**Mus musculus Selenot (Thioredoxin reductase-like selenoprotein T)**

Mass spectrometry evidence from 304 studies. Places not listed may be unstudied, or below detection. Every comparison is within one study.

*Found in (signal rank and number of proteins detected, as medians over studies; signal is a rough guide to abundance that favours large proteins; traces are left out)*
- quadriceps muscle; #910 of 4200 (2 studies, 430 to 1400)
- pancreas; #1400 of 7400 (2 studies, 1400 to 1500)
- liver-recruited macrophages; #1200 of 4600 (1 study)
- intestinal epithelial cells; #1600 of 7300 (1 study)
- CLU177 cells; #1300 of 4100 (1 study)
- C2C12 myotubes; #1600 of 5300 (2 studies, 1100 to 2000)
- brain endothelial cells; #1700 of 5500 (3 studies, 1400 to 1800)
- pancreatic islets; #2000 of 7200 (4 studies, 640 to 3500)
- primary neurons; #2300 of 9200 (1 study)
- skeletal muscle fibers; #1000 of 1800 (1 study)
- tibialis anterior muscle; #1400 of 3000 (1 study)
- jejunum; #2200 of 7600 (2 studies, 1200 to 3100)
- lacrimal gland; #970 of 1500 (1 study)
- spinal cord macrophages; #2300 of 8400 (1 study)
- spleen; #2300 of 8100 (7 studies, 1600 to 3800)
- MIN6 cells; #2000 of 5600 (2 studies, 1700 to 2200)
- adipose tissue; #2100 of 6500 (1 study)
- skeletal muscle; #1500 of 3300 (9 studies, middle half 1200 to 1700)
- hepatoma cells; #2400 of 8600 (1 study)
- hematopoietic progenitor cells; #2100 of 6600 (1 study)
- small intestine; #2200 of 6900 (1 study)
- splenic red pulp macrophages; #2100 of 6400 (1 study)
- peritoneal macrophages; #2200 of 6800 (1 study)
- thymus; #2400 of 7900 (2 studies, 2300 to 2500)
- gastrocnemius muscle; #1700 of 4100 (3 studies, 1300 to 1800)
- microglia; #2200 of 6300 (7 studies, 1500 to 2600)
- muscle-tendon junction; #1600 of 3400 (1 study)
- cerebral microvessels; #1400 of 2300 (1 study)
- cardiomyocytes; #2200 of 5800 (2 studies, 1100 to 3300)
- testis; #2600 of 7800 (4 studies, 2200 to 6500)
- cortex; #2400 of 6700 (1 study)
- kidney; #2300 of 5700 (17 studies, middle half 1500 to 2600)
- retina; #2100 of 4800 (7 studies, 340 to 3600)
- brown adipose tissue; #2400 of 6100 (3 studies, 2000 to 3200)
- epididymal white adipose tissue; #2500 of 6700 (2 studies, 1900 to 3100)
- circle of Willis; #1900 of 4000 (1 study)
- triceps brachii muscle; #1400 of 2000 (1 study)
- colon; #2900 of 8800 (3 studies, 1900 to 4100)
- soleus muscle; #2200 of 4900 (4 studies, 1700 to 2800)
- alveolar macrophages; #2000 of 4000 (1 study)
- activated B cells; #2800 of 7800 (2 studies, 2700 to 2900)
- CD8+ T cells; #2600 of 6700 (7 studies, 1600 to 5000)
- marginal zone B cells; #2200 of 4900 (1 study)
- splenic marginal zone B cells; #2200 of 4900 (1 study)
- sperm; #2000 of 4200 (3 studies, 1800 to 2300)
- cardiac outflow tract; #2500 of 6200 (1 study)
- cerebellum; #2700 of 6600 (5 studies, 1300 to 3800)
- hepatocytes; #2300 of 4900 (4 studies, 860 to 5300)
- paw skin; #2800 of 6900 (2 studies, 2700 to 2800)
- small intestine epithelium; #2300 of 4900 (1 study)
- bone marrow inflammatory monocytes; #2700 of 6700 (1 study)
- heart; #2500 of 5700 (8 studies, middle half 2200 to 2900)
- cortical cultures (Mus musculus with Human alphaherpesvirus 1); #2200 of 4100 (1 study)
- liver; #2600 of 5700 (51 studies, middle half 2000 to 3300)
- hippocampal neurons; #2900 of 7300 (2 studies, 1800 to 4100)
- kidney tubules; #2700 of 6100 (2 studies)
- stomach; #3100 of 8000 (2 studies, 2700 to 3500)
- MutuDC cells; #2800 of 6400 (1 study)
- astrocytes; #2900 of 6800 (2 studies, 2000 to 3800)
- ovary; #2900 of 6900 (2 studies, 1600 to 4300)
- round spermatids; #2800 of 6100 (2 studies, 2400 to 3100)
- brain; #3000 of 6800 (16 studies, middle half 2500 to 4900)
- thoracic aorta; #3200 of 7900 (1 study)
- dorsal root ganglion; #3200 of 7900 (3 studies, 2700 to 3300)
- Ba/F3 cells; #2500 of 4900 (1 study)
- cortical neurons; #3000 of 6900 (3 studies, 1800 to 5600)
- kidney glomerulus; #3400 of 8800 (1 study)
- BV-2 cells; #3300 of 8100 (1 study)
- cortical cultures; #2400 of 4200 (1 study)
- B cells; #2900 of 6000 (1 study)
- Paneth cells (Mus musculus with Salmonella enterica); #2500 of 4600 (1 study)
- Paneth cells; #2500 of 4600 (1 study)
- embryonic fibroblasts; #3100 of 6900 (10 studies, middle half 2000 to 4100)
- lung; #3100 of 7000 (9 studies, middle half 2700 to 4200)
- ileum; #3000 of 6100 (1 study)
- subcutaneous white adipose tissue; #3200 of 6900 (2 studies, 2700 to 3700)
- lung neutrophils; #2500 of 4200 (1 study)
- C2C12 cells; #3200 of 7200 (1 study)
- subcutaneous adipose tissue; #3600 of 8700 (1 study)
- corpus callosum; #2700 of 5100 (2 studies, 2400 to 3000)
- aorta; #2500 of 4200 (2 studies)
- spinal cord stem cell cultures; #3400 of 7700 (1 study)
- gonadal white adipocytes; #3400 of 7600 (1 study)
- cultured microglia; #3200 of 7000 (1 study)
- pancreatic cancer organoids; #2800 of 5100 (1 study)
- primary hepatocytes; #2700 of 4900 (2 studies, 2500 to 3000)
- intestine; #3400 of 7800 (2 studies, 2300 to 4600)
- hippocampus; #3200 of 6600 (14 studies, middle half 2600 to 3500)
- blood myeloid cells; #3100 of 6000 (1 study)
- spleen B cells; #3100 of 5900 (2 studies, 2800 to 3300)
- gastric epithelial cells; #2600 of 4400 (1 study)
- cytotoxic T cells; #3300 of 6800 (3 studies, 3300 to 3600)
- visceral adipose tissue; #3800 of 8700 (1 study)
- hypothalamus; #3200 of 6300 (3 studies, 2200 to 4200)
- striatum; #3200 of 6100 (2 studies, 2700 to 3600)
- calvaria; #2800 of 4600 (1 study)
- Hepa 1-6 cells; #3700 of 7800 (1 study)
- γδT17 cells; #3300 of 6100 (1 study)
- bone marrow monocytes; #2700 of 4100 (1 study)
- distal colon; #3300 of 6000 (1 study)
- bone marrow neutrophils; #2700 of 4100 (2 studies, 2500 to 3000)
- proximal colon; #3300 of 5900 (1 study)
- CD4+ T cells; #3600 of 7100 (5 studies, 2300 to 4600)
- embryonic stem cells; #3200 of 5600 (5 studies, 2600 to 4200)
- sciatic nerve; #3500 of 6400 (5 studies, 2300 to 4100)
- cerebral cortex; #3600 of 6800 (4 studies, 930 to 4200)
- primary myoblasts; #2800 of 4100 (1 study)
- glomerulus; #2900 of 4200 (3 studies, 2700 to 3900)
- heart left ventricle; #3200 of 5000 (1 study)
- forearm bone; #3700 of 6400 (1 study)
- pelvis; #3600 of 6100 (1 study)
- blood progenitor cells; #4200 of 8300 (1 study)
- naive CD8+ T cells; #3200 of 4700 (2 studies, 2900 to 3400)
- T cells; #4000 of 7400 (1 study)
- bone marrow-derived macrophages; #3700 of 6300 (4 studies, 3000 to 4400)
- head; #3600 of 5800 (1 study)
- diaphragm; #3800 of 6100 (1 study)
- immortalized macrophages; #3400 of 4900 (1 study)
- IMG microglial cells; #4300 of 7700 (2 studies, 4000 to 4500)
- Th2 cells; #4200 of 7200 (2 studies, 3800 to 4600)
- lymph node T cells; #4100 of 7000 (1 study)
- anterior presomitic mesoderm; #4300 of 7500 (1 study)
- somites; #4400 of 7500 (1 study)
- forebrain; #4400 of 7600 (1 study)
- pancreatic epithelial cells; #3800 of 5400 (1 study)
- colon epithelial cells; #4300 of 6800 (3 studies, 2500 to 4600)
- J774A.1 cells; #4000 of 5900 (1 study)
- femur; #4200 of 6200 (1 study)
- lung fibroblasts; #4600 of 7100 (1 study)
- glomeruli; #5400 of 9700 (1 study)
- spermatocytes; #4600 of 7000 (1 study)
- ML-1 cells; #4600 of 7000 (1 study)
- posterior presomitic mesoderm; #4900 of 7400 (1 study)
- thalamus; #6000 of 8800 (1 study)

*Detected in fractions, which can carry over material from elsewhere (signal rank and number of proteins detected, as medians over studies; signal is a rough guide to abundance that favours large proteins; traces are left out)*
- testis, extracellular vesicles; #54 of 500 (1 study)
- adipocytes, extracellular vesicles; #400 of 1800 (1 study)
- bone marrow, membranes; #920 of 8500 (1 study)
- brain, extracellular vesicles; #660 of 3700 (1 study)
- skeletal muscle, soluble fraction; #710 of 3100 (1 study)
- lung, extracellular vesicles; #720 of 2600 (1 study)
- small intestinal epithelial cells, membranes; #1200 of 6400 (1 study)
- mesothelial cells, membranes; #1700 of 6000 (1 study)
- brain microvessels, microvascular fragments; #2200 of 9100 (1 study)
- kidney, nuclear extract; #2000 of 7200 (1 study)

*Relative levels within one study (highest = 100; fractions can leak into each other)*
- lung 100, kidney 71, spleen 54, thymus 36
- dorsal spinal cord 100, dorsal root ganglion 99, paw skin 89, sciatic nerve 47
- fractions of neural stem cells: nucleus 100, whole 80, cytosol 21
- fractions of 4T1 cells: blebbisomes 100, motile vesicles 93, 2800 g pellet 87, large extracellular vesicles 31, down to small extracellular vesicles 4

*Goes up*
- TLR9 ligand added vs none, in wild-type B cells stimulated with anti-IgM and anti-CD40 [splenic CD23+ B cells from mice, purified and stimulated in vitro]: 1.5× (n=4)
- TLR9 ligand added vs none, in Rock1 knockout B cells stimulated with anti-IgM and anti-CD40 [splenic CD23+ B cells from mice, purified and stimulated in vitro]: 1.5× (n=4)
- Compound 27 Elovl1 inhibitor (5 days) vs vehicle [cytoplasmic fraction of bone marrow cells from INR leukemic mice co-cultured with bone marrow endothelial cells]: 1.7× (n=3)
- CD3/CD28 activation for 24 h vs non-stimulated, empty vector [primary CD4+ T cells from mice transduced with an empty vector]: 1.5× (n=4)
- PD184352 (2 uM) vs no inhibitor, both GP33-stimulated for 24 h [CD8 T cells sorted from lymph nodes of P14 TCR-transgenic mice after in vitro peptide stimulation]: 1.8× (n=3)
- CYLD-deficient vs wild-type, day 3 of reprogramming [mouse embryonic fibroblasts and early iPSC colonies during reprogramming with Yamanaka factors]: 1.7× (n=3)
- 2i + LIF medium vs serum + LIF medium [46C mouse embryonic stem cells]: 3.5× (n=2)
- Elp3 knockout vs control, both DMSO [mouse EPP2 pancreatic cancer cells with doxycycline-induced Cas9]: 1.5× (n=5)
- RDEB vs wild type, 3-4 weeks old [forepaws of mice]: quantified only in RDEB 4 wk (n=3)
- 48 h vs 0 h [mouse embryonic stem cell-derived gastruloids]: 1.7× (n=3)
- 72 h vs 0 h [mouse embryonic stem cell-derived gastruloids]: 1.8× (n=3)
- 96 h vs 0 h [mouse embryonic stem cell-derived gastruloids]: 1.6× (n=3)
- 120 h vs 0 h [mouse embryonic stem cell-derived gastruloids]: 1.5× (n=3)
- Lrrc58 siRNA A vs scramble siRNA [primary hepatocytes isolated from mouse liver, cultured]: 1.7× (n=5)
- Lrrc58 siRNA B vs scramble siRNA [primary hepatocytes isolated from mouse liver, cultured]: 1.3× (n=5)
- LPS (24 h) vs untreated, in MARCKS knockout cells [immortalized mouse macrophages with CRISPR MARCKS knockout]: 1.6× (n=3)
- differentiated enterocyte-like state (Wnt inhibition with IWP-2) vs crypt-like state (Wnt stimulation with CHIR99021) [mini-gut organoids grown from mouse Lgr5+ intestinal stem cells in Matrigel]: 1.7× (n=3)
- differentiated (Wnt inhibition, IWP-2) vs crypt-like (Wnt stimulation, CHIR99021) [mini-gut organoids grown in Matrigel from mouse Lgr5+ intestinal stem cells]: 1.8× (n=3)
- 4 weeks vs 1 week of age [kidney of C57BL/6J mice]: 1.6× (n=10)
- hepatocyte-specific Atg7 knockout vs control [cytoplasmic fraction of livers from 3-month-old C57BL/6 mice]: 1.9×
- hepatocyte Atg7 knockout with p62 S351A vs control [cytoplasmic fraction of livers from 3-month-old C57BL/6 mice]: 1.5×
- IgE, IL-4 and IL-33 vs untreated [cultured primary mouse mast cells]: 2.3× (n=4)
- low arginine vs normal arginine medium, both with GCN2iB [mouse MBEC4 brain microvascular endothelial cells]: 1.8× (n=3)
- beta-cell Vps41 knockout vs floxed control [pancreatic islets of female mice]: 1.6× (n=3)
- beta-cell Atg7 knockout vs littermate control [islets of Langerhans from young adult mice]: 1.4× (n=3)
- early pachytene vs zygotene spermatocytes [sorted male germ cells from mouse testis]: 3.8× (n=3)
- early diplotene vs late pachytene spermatocytes [sorted male germ cells from mouse testis]: 1.8× (n=3)

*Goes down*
- anti-CD40 (40 h) vs naive [B cells purified from lymph nodes of adult C57BL/6 mice]: 1.6× (n=3)
- anti-IgM (40 h) vs naive [B cells purified from lymph nodes of adult C57BL/6 mice]: 3× (n=3)
- anti-IgM + anti-CD40 (40 h) vs naive [B cells purified from lymph nodes of adult C57BL/6 mice]: 3.7× (n=3)
- anti-IgM + anti-CD40 + IL-4 (40 h) vs naive [B cells purified from lymph nodes of adult C57BL/6 mice]: 2.7× (n=3)
- anti-IgM + IL-4 (40 h) vs naive [B cells purified from lymph nodes of adult C57BL/6 mice]: 1.5× (n=3)
- quizartinib (24 h) vs untreated [mouse Ba/F3 cells expressing FLT3-ITD with the insertion in the juxtamembrane domain]: 1.6× (n=4)
- postnatal day 10 vs day 5 [oocytes isolated from mouse ovaries]: 1.9× (n=6)
- round spermatids vs late diplotene spermatocytes [sorted male germ cells from mouse testis]: 1.5× (n=3)

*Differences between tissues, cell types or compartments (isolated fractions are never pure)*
- MoVes vs small EVs [extracellular vesicles from mouse 4T1 breast cancer cells]: 25× higher (n=3)
- MoVes vs large EVs [extracellular vesicles from mouse 4T1 breast cancer cells]: 2.6× higher (n=3)
- brain capillary fraction vs whole brain lysate [Mus musculus]: 1.7× higher (n=4)
- isolated brain endothelial cells vs full brain tissue [Mus musculus]: 2.1× higher (n=4)
- BFP-positive vs reporter-negative cells [FACS-sorted cells from mouse embryonic stem cell-derived gastruloids]: 1.6× higher (n=3)
- kidney vs liver, ZT4 [Mus musculus nuclear extract]: 1.8× higher (n=3)
- kidney vs liver, ZT10 [Mus musculus nuclear extract]: 2.4× higher (n=3)
- nucleus vs cytosol [mouse neural stem cells]: 4.3× higher (n=4)
- pDC vs cDC1 [Mus musculus]: 1.7× higher (n=4)
- pDC vs cDC2 [Mus musculus]: 2.1× higher (n=4)
- TIS vs parental cell lysate [Mus musculus T-cell blasts]: 12× higher (n=3)
- exosomes vs parental cell lysate [Mus musculus T-cell blasts]: 22× higher (n=3)
- TIS vs parental cell lysate [Mus musculus T-cell blasts]: 20× higher (n=3)
- exosomes vs parental cell lysate [Mus musculus T-cell blasts]: 5.8× higher (n=3)
- tendon vs central muscle [soleus muscle of mice, dissected into parts]: 3.4× lower (n=4)
- tendon vs muscle-tendon junction [soleus muscle of mice, dissected into parts]: 4.1× lower (n=4)
- thymus vs spleen [Mus musculus]: 1.7× lower (n=3)